Title: Drosophila melanogaster FeCh (Ferrochelatase, mitochondrial)

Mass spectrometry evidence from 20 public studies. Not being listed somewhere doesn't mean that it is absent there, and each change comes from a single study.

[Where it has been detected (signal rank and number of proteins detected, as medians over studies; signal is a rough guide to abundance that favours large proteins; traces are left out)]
* flight muscle | rank 230 of 2200 (1 study)
* testis | rank 440 of 5700 (1 study)
* S2R+ cells | rank 420 of 4200 (1 study)
* head | rank 510 of 4600 (4 studies, 360 to 640)
* whole body | rank 590 of 3100 (3 studies, 460 to 640)
* larva | rank 1300 of 5100 (2 studies, 1200 to 1400)
* midgut | rank 920 of 1900 (2 studies, 650 to 1200)
* embryo | rank 880 of 1600 (1 study)
* female reproductive tract | rank 960 of 1700 (1 study)
* S2 cells | rank 880 of 1400 (1 study)
* prepupa | rank 2000 of 6900 (1 study)
* S2 cells (Drosophila melanogaster with Cricket paralysis virus) | rank 940 of 1400 (1 study)

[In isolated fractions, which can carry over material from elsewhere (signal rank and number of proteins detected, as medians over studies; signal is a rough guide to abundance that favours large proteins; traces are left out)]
* S2 cells, lipid droplets | rank 280 of 4100 (1 study)
* Kc167 cells, nucleus | rank 580 of 3600 (1 study)
* L2-4 cells, soluble nuclear extract | rank 640 of 3800 (1 study)
* L2-4 cells, membranes | rank 850 of 3900 (1 study)
* L2-4 cells, final pellet | rank 940 of 3300 (1 study)

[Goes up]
* POLγ exonuclease-deficient mtDNA mutator vs tamas wild-type control [fat body of third instar Drosophila melanogaster larvae]: 1.9× (n=4)
* P. entomophila infection (6 h) vs uninfected [dissected guts of adult male Drosophila melanogaster]: 2.2× (n=5)
* P. entomophila infection (16 h) vs uninfected [dissected guts of adult male Drosophila melanogaster]: 2.6× (n=5)
* P. entomophila infection (16 h) vs uninfected [dissected guts of adult female Drosophila melanogaster]: 2.8× (n=5)
* POLγ exonuclease-deficient mtDNA mutator vs tamas wild-type control [whole third instar Drosophila melanogaster larvae]: 1.8× (n=4)